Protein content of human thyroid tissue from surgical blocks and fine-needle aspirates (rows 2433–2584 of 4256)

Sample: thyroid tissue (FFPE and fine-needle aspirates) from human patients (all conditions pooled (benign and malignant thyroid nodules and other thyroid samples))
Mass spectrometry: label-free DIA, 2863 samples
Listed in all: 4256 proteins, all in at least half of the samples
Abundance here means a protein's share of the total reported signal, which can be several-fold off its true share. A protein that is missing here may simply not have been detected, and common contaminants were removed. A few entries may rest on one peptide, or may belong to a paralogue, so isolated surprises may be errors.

{"symbol": "S100A1", "accession": "P23297", "name": "Protein S100-A1", "abundance (ppm)": 26, "detected in": "1693/2863"}
{"symbol": "PRKAG1", "accession": "P54619", "name": "5'-AMP-activated protein kinase subunit gamma-1", "abundance (ppm)": 26, "detected in": "2682/2863"}
{"symbol": "AP3S1", "accession": "Q92572", "name": "AP-3 complex subunit sigma-1", "abundance (ppm)": 26, "detected in": "2337/2863"}
{"symbol": "GATM", "accession": "P50440", "name": "Glycine amidinotransferase, mitochondrial", "abundance (ppm)": 26, "detected in": "2460/2863"}
{"symbol": "LGALS9", "accession": "O00182", "name": "Galectin-9", "abundance (ppm)": 26, "detected in": "2375/2863"}
{"symbol": "RING1", "accession": "Q06587", "name": "E3 ubiquitin-protein ligase RING1", "abundance (ppm)": 26, "detected in": "2617/2863"}
{"symbol": "SUSD2", "accession": "Q9UGT4", "name": "Sushi domain-containing protein 2", "abundance (ppm)": 26, "detected in": "2404/2863"}
{"symbol": "SDF4", "accession": "Q9BRK5", "name": "45 kDa calcium-binding protein", "abundance (ppm)": 26, "detected in": "2475/2863"}
{"symbol": "PIGS", "accession": "Q96S52", "name": "GPI-anchor transamidase component PIGS", "abundance (ppm)": 26, "detected in": "2660/2863"}
{"symbol": "UBL4A", "accession": "P11441", "name": "Ubiquitin-like protein 4A", "abundance (ppm)": 26, "detected in": "2407/2863"}
{"symbol": "STX4", "accession": "Q12846", "name": "Syntaxin-4", "abundance (ppm)": 26, "detected in": "2642/2863"}
{"symbol": "STEAP4", "accession": "Q687X5", "name": "Metalloreductase STEAP4", "abundance (ppm)": 26, "detected in": "2212/2863"}
{"symbol": "MRPS22", "accession": "P82650", "name": "Small ribosomal subunit protein mS22", "abundance (ppm)": 26, "detected in": "2781/2863"}
{"symbol": "PACSIN3", "accession": "Q9UKS6", "name": "Protein kinase C and casein kinase substrate in neurons protein 3", "abundance (ppm)": 26, "detected in": "2360/2863"}
{"symbol": "ITGA5", "accession": "P08648", "name": "Integrin alpha-5", "abundance (ppm)": 26, "detected in": "2706/2863"}
{"symbol": "TTC1", "accession": "Q99614", "name": "Tetratricopeptide repeat protein 1", "abundance (ppm)": 26, "detected in": "2504/2863"}
{"symbol": "DMAC2L", "accession": "Q99766", "name": "ATP synthase subunit s, mitochondrial", "abundance (ppm)": 26, "detected in": "2721/2863"}
{"symbol": "TMEM119", "accession": "Q4V9L6", "name": "Transmembrane protein 119", "abundance (ppm)": 26, "detected in": "1995/2863"}
{"symbol": "ARHGEF2", "accession": "Q92974", "name": "Rho guanine nucleotide exchange factor 2", "abundance (ppm)": 26, "detected in": "2563/2863"}
{"symbol": "HBG2", "accession": "P69892", "name": "Hemoglobin subunit gamma-2", "abundance (ppm)": 26, "detected in": "1824/2863"}
{"symbol": "POLDIP2", "accession": "Q9Y2S7", "name": "Polymerase delta-interacting protein 2", "abundance (ppm)": 26, "detected in": "2546/2863"}
{"symbol": "MAN2C1", "accession": "Q9NTJ4", "name": "Alpha-mannosidase 2C1", "abundance (ppm)": 26, "detected in": "2582/2863"}
{"symbol": "RALB", "accession": "P11234", "name": "Ras-related protein Ral-B", "abundance (ppm)": 26, "detected in": "2626/2863"}
{"symbol": "SMS", "accession": "P52788", "name": "Spermine synthase", "abundance (ppm)": 26, "detected in": "2515/2863"}
{"symbol": "FCGRT", "accession": "P55899", "name": "IgG receptor FcRn large subunit p51", "abundance (ppm)": 26, "detected in": "2776/2863"}
{"symbol": "SERPINE2", "accession": "P07093", "name": "Glia-derived nexin", "abundance (ppm)": 26, "detected in": "2211/2863"}
{"symbol": "THNSL1", "accession": "Q8IYQ7", "name": "Threonine synthase-like 1", "abundance (ppm)": 26, "detected in": "2627/2863"}
{"symbol": "DEPTOR", "accession": "Q8TB45", "name": "DEP domain-containing mTOR-interacting protein", "abundance (ppm)": 25, "detected in": "2467/2863"}
{"symbol": "C7", "accession": "P10643", "name": "Complement component C7", "abundance (ppm)": 25, "detected in": "2656/2863"}
{"symbol": "STX5", "accession": "Q13190", "name": "Syntaxin-5", "abundance (ppm)": 25, "detected in": "2591/2863"}
{"symbol": "SLC25A20", "accession": "O43772", "name": "Mitochondrial carnitine/acylcarnitine carrier protein", "abundance (ppm)": 25, "detected in": "1874/2863"}
{"symbol": "NPLOC4", "accession": "Q8TAT6", "name": "Nuclear protein localization protein 4 homolog", "abundance (ppm)": 25, "detected in": "2419/2863"}
{"symbol": "TBC1D15", "accession": "Q8TC07", "name": "TBC1 domain family member 15", "abundance (ppm)": 25, "detected in": "2479/2863"}
{"symbol": "UQCR10", "accession": "Q9UDW1", "name": "Cytochrome b-c1 complex subunit 9", "abundance (ppm)": 25, "detected in": "2017/2863"}
{"symbol": "LSS", "accession": "P48449", "name": "Lanosterol synthase", "abundance (ppm)": 25, "detected in": "2657/2863"}
{"symbol": "RNF213", "accession": "Q63HN8", "name": "E3 ubiquitin-protein ligase RNF213", "abundance (ppm)": 25, "detected in": "2726/2863"}
{"symbol": "SH3GLB1", "accession": "Q9Y371", "name": "Endophilin-B1", "abundance (ppm)": 25, "detected in": "2737/2863"}
{"symbol": "SNX17", "accession": "Q15036", "name": "Sorting nexin-17", "abundance (ppm)": 25, "detected in": "2430/2863"}
{"symbol": "EPB41L3", "accession": "Q9Y2J2", "name": "Band 4.1-like protein 3", "abundance (ppm)": 25, "detected in": "2659/2863"}
{"symbol": "UBE2L3", "accession": "P68036", "name": "Ubiquitin-conjugating enzyme E2 L3", "abundance (ppm)": 25, "detected in": "2633/2863"}
{"symbol": "SNRPB2", "accession": "P08579", "name": "U2 small nuclear ribonucleoprotein B''", "abundance (ppm)": 25, "detected in": "2554/2863"}
{"symbol": "PNPLA6", "accession": "Q8IY17", "name": "Patatin-like phospholipase domain-containing protein 6", "abundance (ppm)": 25, "detected in": "2786/2863"}
{"symbol": "CYBB", "accession": "P04839", "name": "NADPH oxidase 2", "abundance (ppm)": 25, "detected in": "2082/2863"}
{"symbol": "CHMP4A", "accession": "Q9BY43", "name": "Charged multivesicular body protein 4a", "abundance (ppm)": 25, "detected in": "2485/2863"}
{"symbol": "PLTP", "accession": "P55058", "name": "Phospholipid transfer protein", "abundance (ppm)": 25, "detected in": "2308/2863"}
{"symbol": "UNC119B", "accession": "A6NIH7", "name": "Protein unc-119 homolog B", "abundance (ppm)": 25, "detected in": "2178/2863"}
{"symbol": "EXOC2", "accession": "Q96KP1", "name": "Exocyst complex component 2", "abundance (ppm)": 25, "detected in": "2697/2863"}
{"symbol": "TOMM22", "accession": "Q9NS69", "name": "Mitochondrial import receptor subunit TOM22 homolog", "abundance (ppm)": 25, "detected in": "2556/2863"}
{"symbol": "RABEP1", "accession": "Q15276", "name": "Rab GTPase-binding effector protein 1", "abundance (ppm)": 25, "detected in": "2485/2863"}
{"symbol": "RGN", "accession": "Q15493", "name": "Regucalcin", "abundance (ppm)": 25, "detected in": "2216/2863"}
{"symbol": "IGHV2-70D", "accession": "A0A0C4DH43", "name": "Immunoglobulin heavy variable 2-70D", "abundance (ppm)": 25, "detected in": "1698/2863"}
{"symbol": "TMEM11", "accession": "P17152", "name": "Transmembrane protein 11, mitochondrial", "abundance (ppm)": 25, "detected in": "2646/2863"}
{"symbol": "KDM1A", "accession": "O60341", "name": "Lysine-specific histone demethylase 1A", "abundance (ppm)": 25, "detected in": "2669/2863"}
{"symbol": "DNAJC13", "accession": "O75165", "name": "DnaJ homolog subfamily C member 13", "abundance (ppm)": 25, "detected in": "2789/2863"}
{"symbol": "ILVBL", "accession": "A1L0T0", "name": "2-hydroxyacyl-CoA lyase 2", "abundance (ppm)": 25, "detected in": "2700/2863"}
{"symbol": "CDC42BPB", "accession": "Q9Y5S2", "name": "Serine/threonine-protein kinase MRCK beta", "abundance (ppm)": 25, "detected in": "2774/2863"}
{"symbol": "RAB5B", "accession": "P61020", "name": "Ras-related protein Rab-5B", "abundance (ppm)": 25, "detected in": "2669/2863"}
{"symbol": "EIF3M", "accession": "Q7L2H7", "name": "Eukaryotic translation initiation factor 3 subunit M", "abundance (ppm)": 25, "detected in": "2798/2863"}
{"symbol": "CSTF1", "accession": "Q05048", "name": "Cleavage stimulation factor subunit 1", "abundance (ppm)": 25, "detected in": "2617/2863"}
{"symbol": "STXBP3", "accession": "O00186", "name": "Syntaxin-binding protein 3", "abundance (ppm)": 25, "detected in": "2851/2863"}
{"symbol": "ERLIN1", "accession": "O75477", "name": "Erlin-1", "abundance (ppm)": 25, "detected in": "2563/2863"}
{"symbol": "NUDT16", "accession": "Q96DE0", "name": "U8 snoRNA-decapping enzyme", "abundance (ppm)": 25, "detected in": "2608/2863"}
{"symbol": "MPRIP", "accession": "Q6WCQ1", "name": "Myosin phosphatase Rho-interacting protein", "abundance (ppm)": 25, "detected in": "2783/2863"}
{"symbol": "CHERP", "accession": "Q8IWX8", "name": "Calcium homeostasis endoplasmic reticulum protein", "abundance (ppm)": 25, "detected in": "2665/2863"}
{"symbol": "THOP1", "accession": "P52888", "name": "Thimet oligopeptidase", "abundance (ppm)": 25, "detected in": "2542/2863"}
{"symbol": "MRPL39", "accession": "Q9NYK5", "name": "Large ribosomal subunit protein mL39", "abundance (ppm)": 25, "detected in": "2754/2863"}
{"symbol": "MYO18A", "accession": "Q92614", "name": "Unconventional myosin-XVIIIa", "abundance (ppm)": 25, "detected in": "2744/2863"}
{"symbol": "PFDN4", "accession": "Q9NQP4", "name": "Prefoldin subunit 4", "abundance (ppm)": 25, "detected in": "2663/2863"}
{"symbol": "TMCO1", "accession": "Q9UM00", "name": "Calcium load-activated calcium channel", "abundance (ppm)": 25, "detected in": "2369/2863"}
{"symbol": "ECPAS", "accession": "Q5VYK3", "name": "Proteasome adapter and scaffold protein ECM29", "abundance (ppm)": 25, "detected in": "2755/2863"}
{"symbol": "SLC12A2", "accession": "P55011", "name": "Solute carrier family 12 member 2", "abundance (ppm)": 25, "detected in": "2673/2863"}
{"symbol": "RBM10", "accession": "P98175", "name": "RNA-binding protein 10", "abundance (ppm)": 25, "detected in": "2487/2863"}
{"symbol": "NADK2", "accession": "Q4G0N4", "name": "NAD kinase 2, mitochondrial", "abundance (ppm)": 25, "detected in": "2790/2863"}
{"symbol": "DERL1", "accession": "Q9BUN8", "name": "Derlin-1", "abundance (ppm)": 25, "detected in": "2536/2863"}
{"symbol": "EDC4", "accession": "Q6P2E9", "name": "Enhancer of mRNA-decapping protein 4", "abundance (ppm)": 25, "detected in": "2687/2863"}
{"symbol": "IRF2BP2", "accession": "Q7Z5L9", "name": "Interferon regulatory factor 2-binding protein 2", "abundance (ppm)": 25, "detected in": "2284/2863"}
{"symbol": "HSPA12B", "accession": "Q96MM6", "name": "Heat shock 70 kDa protein 12B", "abundance (ppm)": 25, "detected in": "2527/2863"}
{"symbol": "APP", "accession": "P05067", "name": "Amyloid-beta precursor protein", "abundance (ppm)": 25, "detected in": "2510/2863"}
{"symbol": "DDX27", "accession": "Q96GQ7", "name": "Probable ATP-dependent RNA helicase DDX27", "abundance (ppm)": 25, "detected in": "2697/2863"}
{"symbol": "PDHX", "accession": "O00330", "name": "Pyruvate dehydrogenase protein X component, mitochondrial", "abundance (ppm)": 25, "detected in": "2635/2863"}
{"symbol": "AARS2", "accession": "Q5JTZ9", "name": "Alanine--tRNA ligase, mitochondrial", "abundance (ppm)": 25, "detected in": "2779/2863"}
{"symbol": "KIF13B", "accession": "Q9NQT8", "name": "Kinesin-like protein KIF13B", "abundance (ppm)": 25, "detected in": "2705/2863"}
{"symbol": "MRPL16", "accession": "Q9NX20", "name": "Large ribosomal subunit protein uL16m", "abundance (ppm)": 25, "detected in": "2435/2863"}
{"symbol": "GCLM", "accession": "P48507", "name": "Glutamate--cysteine ligase regulatory subunit", "abundance (ppm)": 24, "detected in": "2219/2863"}
{"symbol": "VTI1B", "accession": "Q9UEU0", "name": "Vesicle transport through interaction with t-SNAREs homolog 1B", "abundance (ppm)": 24, "detected in": "2528/2863"}
{"symbol": "AASDHPPT", "accession": "Q9NRN7", "name": "L-aminoadipate-semialdehyde dehydrogenase-phosphopantetheinyl transferase", "abundance (ppm)": 24, "detected in": "2466/2863"}
{"symbol": "MAN2B1", "accession": "O00754", "name": "Lysosomal alpha-mannosidase", "abundance (ppm)": 24, "detected in": "2538/2863"}
{"symbol": "MXRA7", "accession": "P84157", "name": "Matrix-remodeling-associated protein 7", "abundance (ppm)": 24, "detected in": "2225/2863"}
{"symbol": "RAB3GAP2", "accession": "Q9H2M9", "name": "Rab3 GTPase-activating protein non-catalytic subunit", "abundance (ppm)": 24, "detected in": "2659/2863"}
{"symbol": "DIS3", "accession": "Q9Y2L1", "name": "Exosome complex exonuclease RRP44", "abundance (ppm)": 24, "detected in": "2547/2863"}
{"symbol": "CC2D1A", "accession": "Q6P1N0", "name": "Coiled-coil and C2 domain-containing protein 1A", "abundance (ppm)": 24, "detected in": "2735/2863"}
{"symbol": "AGPAT5", "accession": "Q9NUQ2", "name": "1-acyl-sn-glycerol-3-phosphate acyltransferase epsilon", "abundance (ppm)": 24, "detected in": "2217/2863"}
{"symbol": "EXOC5", "accession": "O00471", "name": "Exocyst complex component 5", "abundance (ppm)": 24, "detected in": "2738/2863"}
{"symbol": "ATP2B1", "accession": "P20020", "name": "Plasma membrane calcium-transporting ATPase 1", "abundance (ppm)": 24, "detected in": "2320/2863"}
{"symbol": "PPIE", "accession": "Q9UNP9", "name": "Peptidyl-prolyl cis-trans isomerase E", "abundance (ppm)": 24, "detected in": "2552/2863"}
{"symbol": "IRGQ", "accession": "Q8WZA9", "name": "Immunity-related GTPase family Q protein", "abundance (ppm)": 24, "detected in": "2464/2863"}
{"symbol": "UFSP2", "accession": "Q9NUQ7", "name": "Ufm1-specific protease 2", "abundance (ppm)": 24, "detected in": "2712/2863"}
{"symbol": "COG5", "accession": "Q9UP83", "name": "Conserved oligomeric Golgi complex subunit 5", "abundance (ppm)": 24, "detected in": "2184/2863"}
{"symbol": "RAB34", "accession": "Q9BZG1", "name": "Ras-related protein Rab-34", "abundance (ppm)": 24, "detected in": "2411/2863"}
{"symbol": "ARL8A", "accession": "Q96BM9", "name": "ADP-ribosylation factor-like protein 8A", "abundance (ppm)": 24, "detected in": "2505/2863"}
{"symbol": "TTLL12", "accession": "Q14166", "name": "Tubulin--tyrosine ligase-like protein 12", "abundance (ppm)": 24, "detected in": "2505/2863"}
{"symbol": "TRIP10", "accession": "Q15642", "name": "Cdc42-interacting protein 4", "abundance (ppm)": 24, "detected in": "2577/2863"}
{"symbol": "WDFY1", "accession": "Q8IWB7", "name": "WD repeat and FYVE domain-containing protein 1", "abundance (ppm)": 24, "detected in": "2683/2863"}
{"symbol": "EPS8", "accession": "Q12929", "name": "Epidermal growth factor receptor kinase substrate 8", "abundance (ppm)": 24, "detected in": "2539/2863"}
{"symbol": "ACOX1", "accession": "Q15067", "name": "Peroxisomal acyl-coenzyme A oxidase 1", "abundance (ppm)": 24, "detected in": "2528/2863"}
{"symbol": "NEDD4L", "accession": "Q96PU5", "name": "E3 ubiquitin-protein ligase NEDD4-like", "abundance (ppm)": 24, "detected in": "2581/2863"}
{"symbol": "BTF3", "accession": "P20290", "name": "Transcription factor BTF3", "abundance (ppm)": 24, "detected in": "2706/2863"}
{"symbol": "PDLIM2", "accession": "Q96JY6", "name": "PDZ and LIM domain protein 2", "abundance (ppm)": 24, "detected in": "1837/2863"}
{"symbol": "IGKV1-6", "accession": "A0A0C4DH72", "name": "Immunoglobulin kappa variable 1-6", "abundance (ppm)": 24, "detected in": "1773/2863"}
{"symbol": "B4GAT1", "accession": "O43505", "name": "Beta-1,4-glucuronyltransferase 1", "abundance (ppm)": 24, "detected in": "2145/2863"}
{"symbol": "POLR2E", "accession": "P19388", "name": "DNA-directed RNA polymerases I, II, and III subunit RPABC1", "abundance (ppm)": 24, "detected in": "2715/2863"}
{"symbol": "SF3B5", "accession": "Q9BWJ5", "name": "Splicing factor 3B subunit 5", "abundance (ppm)": 24, "detected in": "2399/2863"}
{"symbol": "GOLM2", "accession": "Q6P4E1", "name": "Protein GOLM2", "abundance (ppm)": 24, "detected in": "2393/2863"}
{"symbol": "CUL1", "accession": "Q13616", "name": "Cullin-1", "abundance (ppm)": 24, "detected in": "2693/2863"}
{"symbol": "RBPMS", "accession": "Q93062", "name": "RNA-binding protein with multiple splicing", "abundance (ppm)": 24, "detected in": "2106/2863"}
{"symbol": "PIN4", "accession": "Q9Y237", "name": "Peptidyl-prolyl cis-trans isomerase NIMA-interacting 4", "abundance (ppm)": 24, "detected in": "2439/2863"}
{"symbol": "IGFALS", "accession": "P35858", "name": "Insulin-like growth factor-binding protein complex acid labile subunit", "abundance (ppm)": 24, "detected in": "2704/2863"}
{"symbol": "LMAN2L", "accession": "Q9H0V9", "name": "VIP36-like protein", "abundance (ppm)": 24, "detected in": "2430/2863"}
{"symbol": "ALG2", "accession": "Q9H553", "name": "Alpha-1,3/1,6-mannosyltransferase ALG2", "abundance (ppm)": 24, "detected in": "2453/2863"}
{"symbol": "QPCT", "accession": "Q16769", "name": "Glutaminyl-peptide cyclotransferase", "abundance (ppm)": 24, "detected in": "1868/2863"}
{"symbol": "LARS2", "accession": "Q15031", "name": "Leucine--tRNA ligase, mitochondrial", "abundance (ppm)": 24, "detected in": "2642/2863"}
{"symbol": "SVIL", "accession": "O95425", "name": "Supervillin", "abundance (ppm)": 24, "detected in": "2752/2863"}
{"symbol": "CLPB", "accession": "Q9H078", "name": "Mitochondrial disaggregase", "abundance (ppm)": 24, "detected in": "2549/2863"}
{"symbol": "GABPA", "accession": "Q06546", "name": "GA-binding protein alpha chain", "abundance (ppm)": 24, "detected in": "2399/2863"}
{"symbol": "CHDH", "accession": "Q8NE62", "name": "Choline dehydrogenase, mitochondrial", "abundance (ppm)": 24, "detected in": "2143/2863"}
{"symbol": "TCOF1", "accession": "Q13428", "name": "Treacle protein", "abundance (ppm)": 24, "detected in": "2403/2863"}
{"symbol": "FAM91A1", "accession": "Q658Y4", "name": "Protein FAM91A1", "abundance (ppm)": 24, "detected in": "2326/2863"}
{"symbol": "RSRC2", "accession": "Q7L4I2", "name": "Arginine/serine-rich coiled-coil protein 2", "abundance (ppm)": 24, "detected in": "2081/2863"}
{"symbol": "HOOK3", "accession": "Q86VS8", "name": "Protein Hook homolog 3", "abundance (ppm)": 24, "detected in": "2707/2863"}
{"symbol": "RBM22", "accession": "Q9NW64", "name": "Pre-mRNA-splicing factor RBM22", "abundance (ppm)": 24, "detected in": "2454/2863"}
{"symbol": "AARSD1", "accession": "Q9BTE6", "name": "Alanyl-tRNA editing protein Aarsd1", "abundance (ppm)": 24, "detected in": "2433/2863"}
{"symbol": "P4HA1", "accession": "P13674", "name": "Prolyl 4-hydroxylase subunit alpha-1", "abundance (ppm)": 24, "detected in": "2358/2863"}
{"symbol": "TOR1A", "accession": "O14656", "name": "Torsin-1A", "abundance (ppm)": 24, "detected in": "2727/2863"}
{"symbol": "PTGR3", "accession": "Q8N4Q0", "name": "Prostaglandin reductase 3", "abundance (ppm)": 24, "detected in": "2527/2863"}
{"symbol": "CROCC", "accession": "Q5TZA2", "name": "Rootletin", "abundance (ppm)": 24, "detected in": "2602/2863"}
{"symbol": "FECH", "accession": "P22830", "name": "Ferrochelatase, mitochondrial", "abundance (ppm)": 24, "detected in": "2546/2863"}
{"symbol": "SCRN1", "accession": "Q12765", "name": "Secernin-1", "abundance (ppm)": 24, "detected in": "2545/2863"}
{"symbol": "IGLV1-51", "accession": "P01701", "name": "Immunoglobulin lambda variable 1-51", "abundance (ppm)": 24, "detected in": "1744/2863"}
{"symbol": "SEPHS2", "accession": "Q99611", "name": "Selenide, water dikinase 2", "abundance (ppm)": 24, "detected in": "2214/2863"}
{"symbol": "EPB41L1", "accession": "Q9H4G0", "name": "Band 4.1-like protein 1", "abundance (ppm)": 24, "detected in": "2707/2863"}
{"symbol": "NOP2", "accession": "P46087", "name": "28S rRNA (cytosine(4447)-C(5))-methyltransferase", "abundance (ppm)": 24, "detected in": "2602/2863"}
{"symbol": "TM9SF3", "accession": "Q9HD45", "name": "Transmembrane 9 superfamily member 3", "abundance (ppm)": 24, "detected in": "2291/2863"}
{"symbol": "AHNAK2", "accession": "Q8IVF2", "name": "Protein AHNAK2", "abundance (ppm)": 24, "detected in": "1779/2863"}
{"symbol": "PANK4", "accession": "Q9NVE7", "name": "4'-phosphopantetheine phosphatase", "abundance (ppm)": 24, "detected in": "2699/2863"}
{"symbol": "PPP4C", "accession": "P60510", "name": "Serine/threonine-protein phosphatase 4 catalytic subunit", "abundance (ppm)": 24, "detected in": "2411/2863"}
{"symbol": "CDS2", "accession": "O95674", "name": "Phosphatidate cytidylyltransferase 2", "abundance (ppm)": 23, "detected in": "2421/2863"}
{"symbol": "CLEC3B", "accession": "P05452", "name": "Tetranectin", "abundance (ppm)": 23, "detected in": "2713/2863"}
{"symbol": "CYTH1", "accession": "Q15438", "name": "Cytohesin-1", "abundance (ppm)": 23, "detected in": "2578/2863"}
{"symbol": "ARFGEF2", "accession": "Q9Y6D5", "name": "Brefeldin A-inhibited guanine nucleotide-exchange protein 2", "abundance (ppm)": 23, "detected in": "2777/2863"}
{"symbol": "SEH1L", "accession": "Q96EE3", "name": "Nucleoporin SEH1", "abundance (ppm)": 23, "detected in": "2733/2863"}
{"symbol": "C6", "accession": "P13671", "name": "Complement component C6", "abundance (ppm)": 23, "detected in": "2670/2863"}
{"symbol": "TTC38", "accession": "Q5R3I4", "name": "Tetratricopeptide repeat protein 38", "abundance (ppm)": 23, "detected in": "2548/2863"}